== Protein content of parental human MKN45 gastric cancer cells (rows 1–347 of 2434) ==

MKN45 is a human gastric adenocarcinoma cell line. Whole cultured cells were digested and analysed by label-free proteomics. They served as the parental control in a study of IQGAP1, a scaffold protein that links the actin cytoskeleton to signalling and has been implicated in regulating alternative splicing.

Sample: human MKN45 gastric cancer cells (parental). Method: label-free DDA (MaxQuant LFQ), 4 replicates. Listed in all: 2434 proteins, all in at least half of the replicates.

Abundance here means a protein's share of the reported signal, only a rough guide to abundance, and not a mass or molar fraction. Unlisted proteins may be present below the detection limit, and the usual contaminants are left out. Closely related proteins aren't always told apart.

KRT8 — 4%
KRT18 — 2.6%
EEF1A1/EEF1A1P5 — 2.4%
AGR2 — 2.4%
ANXA2/ANXA2P2 — 1.9%
ACTG1 — 1.5%
SLC25A6 — 1.4%
VDAC1 — 1.2%
PDIA3 — 1%
CANX — 1%
ATP5F1A — 0.99%
ATP5F1B — 0.97%
PKM — 0.9%
KRT19 — 0.89%
PLEC — 0.86%
PPIB — 0.85%
ENO1 — 0.85%
HSP90AB1 — 0.72%
PPIA — 0.7%
MDH2 — 0.68%
RPN1 — 0.66%
KRT7 — 0.64%
HSPA5 — 0.64%
MYH9 — 0.63%
EEF1G — 0.63%
TUBA1B — 0.62%
PHB2 — 0.61%
MYOF — 0.61%
AHNAK — 0.58%
SLC25A5 — 0.52%
ATP1A1 — 0.5%
PRDX1 — 0.5%
H4C1 — 0.49%
EEF2 — 0.47%
HSPA8 — 0.47%
HSPD1 — 0.47%
PHB1 — 0.45%
RPN2 — 0.44%
FASN — 0.43%
GOT2 — 0.42%
SERPINH1 — 0.41%
CKAP4 — 0.41%
VDAC2 — 0.41%
EIF4A1 — 0.41%
GAPDH — 0.41%
HYOU1 — 0.4%
TUBB4B — 0.38%
ALDOA — 0.38%
CCT2 — 0.37%
HMGB1 — 0.36%
HSP90B1 — 0.35%
TFRC — 0.35%
HSPA9 — 0.34%
DSP — 0.33%
TUFM — 0.32%
DYNC1H1 — 0.31%
SQOR — 0.31%
MET — 0.3%
DDOST — 0.3%
P4HB — 0.29%
ATP2A2 — 0.29%
EEF1D — 0.28%
RPS27A/UBC — 0.27%
IMMT — 0.27%
HSPE1 — 0.25%
CLTC — 0.25%
SEPTIN9 — 0.24%
FLNB — 0.24%
CYCS — 0.23%
CTNNA1 — 0.23%
LRRC59 — 0.23%
PDIA4 — 0.22%
CAND1 — 0.21%
PDIA6 — 0.21%
CCT4 — 0.2%
CCT7 — 0.2%
JUP — 0.2%
RPLP0 — 0.2%
PGK1 — 0.2%
RPL7 — 0.2%
SPTBN1 — 0.19%
SRPRB — 0.18%
RACK1 — 0.18%
CFL1 — 0.18%
HSP90AA1 — 0.18%
HSD17B4 — 0.18%
TKT — 0.18%
ATP5PO — 0.18%
ACSL5 — 0.18%
H2AC6/H2AC25/H2AC4 — 0.17%
MGST1 — 0.17%
TMED10 — 0.17%
ATAD3B — 0.17%
RPL7A — 0.17%
RPS3 — 0.17%
SEPTIN2 — 0.16%
SLC3A2 — 0.16%
S100A4 — 0.16%
CCT8 — 0.16%
RPL4 — 0.16%
TUBB — 0.16%
GCN1 — 0.16%
LRPPRC — 0.15%
SLC12A2 — 0.15%
HADH — 0.15%
GANAB — 0.15%
SEPTIN11 — 0.15%
MYO6 — 0.15%
PUF60 — 0.15%
ACSL3 — 0.14%
CCT6A — 0.14%
RRBP1 — 0.14%
SPTAN1 — 0.14%
RPL10A — 0.14%
COX4I1 — 0.14%
CALR — 0.14%
HSD17B12 — 0.14%
NPM1 — 0.14%
RPL6 — 0.14%
KTN1 — 0.14%
HLA-A — 0.14%
SEPTIN7 — 0.14%
CSTB — 0.14%
ARF4 — 0.14%
CCT3 — 0.13%
RPS3A — 0.13%
PA2G4 — 0.13%
HNRNPK — 0.13%
SLC2A1 — 0.13%
SLC25A13 — 0.13%
RAP1B/RAP1BL — 0.13%
CCDC47 — 0.13%
ITGB4 — 0.13%
PHGDH — 0.13%
SLC25A3 — 0.13%
LETM1 — 0.13%
RPL12 — 0.13%
ESYT1 — 0.13%
ALDH3A2 — 0.13%
APMAP — 0.13%
UGT1A6 — 0.13%
GPI — 0.12%
IPO5 — 0.12%
CTNND1 — 0.12%
RPL27 — 0.12%
POR — 0.12%
ACTN4 — 0.12%
TMED9 — 0.12%
SHMT2 — 0.12%
RPL3 — 0.12%
RPL18 — 0.12%
ATP5PB — 0.12%
LONP1 — 0.12%
MTCH2 — 0.11%
UQCRC2 — 0.11%
IQGAP1 — 0.11%
MYO1C — 0.11%
POF1B — 0.11%
CCT5 — 0.11%
SFXN1 — 0.11%
LDHA — 0.11%
CPT1A — 0.11%
HADHA — 0.11%
S100A10 — 0.11%
RPLP2 — 0.11%
RAB6A — 0.11%
BCAP31 — 0.1%
GPD2 — 0.1%
CSE1L — 0.1%
TES — 0.1%
ETFB — 0.1%
ATP5F1C — 0.1%
SND1 — 0.1%
TOMM70 — 0.1%
LMNA — 0.1%
RAB5C — 0.1%
YWHAZ — 0.099%
RPS4X — 0.099%
RAC1 — 0.098%
RPL14 — 0.098%
RAN — 0.097%
RPS9 — 0.097%
NME2/NME1 — 0.097%
PDCD6IP — 0.097%
LGALS4 — 0.097%
TCP1 — 0.096%
MYL6 — 0.096%
LDHB — 0.096%
PCBP2 — 0.095%
YWHAE — 0.095%
STT3A — 0.095%
RAB7A — 0.095%
TLN1 — 0.094%
RPS14 — 0.094%
RPL13 — 0.094%
SRPRA — 0.094%
RPSA — 0.092%
ATP1B1 — 0.091%
TOMM40 — 0.091%
UQCRC1 — 0.09%
GNAS — 0.089%
PABPC1 — 0.089%
VIL1 — 0.087%
H2BC21/H2BC3/H2BC17/… — 0.086%, detected in 3 of 4
RPL8 — 0.086%
LCN2 — 0.085%
RPS13 — 0.085%
VDAC3 — 0.085%
NOMO2/NOMO3/NOMO1 — 0.085%
LMAN1 — 0.084%
RPS2 — 0.084%
STOML2 — 0.084%
SCP2 — 0.084%
COPA — 0.083%
RPS16 — 0.083%
DDX46 — 0.083%
RAB1A — 0.083%
CS — 0.082%
RPL17 — 0.082%
LAD1 — 0.082%
RPL5 — 0.082%
PFN1 — 0.082%
YBX1 — 0.082%
PON2 — 0.081%
RDH11 — 0.081%
PRDX2 — 0.081%
HACD3 — 0.08%
CTNNB1 — 0.08%
EIF2S3/EIF2S3B — 0.08%
AIFM1 — 0.08%
ANXA1 — 0.079%
TECR — 0.079%
ACAD9 — 0.079%
RPS5 — 0.079%
NCEH1 — 0.078%
ERO1A — 0.078%
MTHFD1 — 0.078%
MCU — 0.077%
LMAN2 — 0.077%
DLD — 0.077%
RPS19 — 0.077%
SLC25A11 — 0.077%
RPL13A — 0.077%
RPS11 — 0.077%
ETFA — 0.076%
RPS12 — 0.076%
ACAA2 — 0.076%
RPL38 — 0.076%
DDX3X — 0.076%
SERBP1 — 0.075%
H2BC14/H2BC15/H2BC9/… — 0.075%
SLC1A5 — 0.075%
EEF1B2 — 0.075%
DNAJC3 — 0.074%
ANXA11 — 0.074%
COPB1 — 0.074%
ACAT1 — 0.073%
ASPH — 0.073%
GSTP1 — 0.073%
EIF4G1 — 0.073%
H3C15 — 0.072%
OPA1 — 0.072%
RAB10 — 0.072%
SEC61A1 — 0.072%
RPL23A — 0.072%
RAB11B — 0.072%
RPS20 — 0.072%
EMC1 — 0.072%
ACSL4 — 0.072%
ITGB1 — 0.071%
RPS8 — 0.071%
ALDH18A1 — 0.069%
FAM162A — 0.069%
HSD17B10 — 0.068%
RPS6 — 0.068%
ITGA6 — 0.068%
CYC1 — 0.067%
RPL9 — 0.067%
RPL11 — 0.067%
SEPTIN8 — 0.067%
TBL2 — 0.067%
RPL35 — 0.067%
FLNA — 0.067%
TMED4 — 0.066%
NNT — 0.066%
RPL27A — 0.066%
CLIC1 — 0.066%
RACGAP1 — 0.065%
PYGB — 0.065%
SDHA — 0.065%
RPL21 — 0.065%
HSPA1B/HSPA1A — 0.065%
RALA — 0.065%
ATP11A — 0.065%, detected in 3 of 4
COPG1 — 0.064%
ZMPSTE24 — 0.064%
TICAM2/TMED7 — 0.064%
PCBP1 — 0.064%
EPHA2 — 0.064%
CKMT1A — 0.064%
RPL24 — 0.063%
FAF2 — 0.063%
CD9 — 0.063%
C1QBP — 0.063%
NCLN — 0.063%
UGGT1 — 0.063%
THEM6 — 0.063%
COX5B — 0.062%
EZR — 0.062%
VAPA — 0.062%
MLEC — 0.062%
ACADVL — 0.062%
HNRNPA2B1 — 0.062%
HMGB2 — 0.062%
RAB21 — 0.062%
B4DLN1 (Mitochondrial dicarboxylate carrier) — 0.061%
UQCRB — 0.061%
RPS25 — 0.061%
SLC27A2 — 0.061%
TMEM33 — 0.06%
RPS15A — 0.06%
ERP29 — 0.06%
ITGA2 — 0.06%
MCCC2 — 0.059%
SLC25A4 — 0.059%
EIF5A/EIF5AL1 — 0.059%
PGRMC1 — 0.059%
CNOT1 — 0.059%
LIMA1 — 0.059%
HM13 — 0.059%
NQO1 — 0.059%
TMT1A — 0.059%
ATP5MF — 0.058%
CLINT1 — 0.058%
CNN2 — 0.058%
STIP1 — 0.058%
TAGLN2 — 0.058%
MTDH — 0.057%
SSR4 — 0.057%
MAPRE1 — 0.057%
TM9SF2 — 0.057%
UBA1 — 0.056%
TPI1 — 0.056%
RAB14 — 0.055%
CHCHD3 — 0.055%
COX6C — 0.055%
PPP1CA — 0.055%

Keratins 8 and 18 head the list, with keratins 19 and 7 and the secretory protein AGR2 also among the most abundant proteins, as expected for a simple glandular epithelium. ER folding machinery (PDIA3, calnexin, BiP, PPIB) and mitochondrial carriers and ATP synthase subunits make up much of the rest.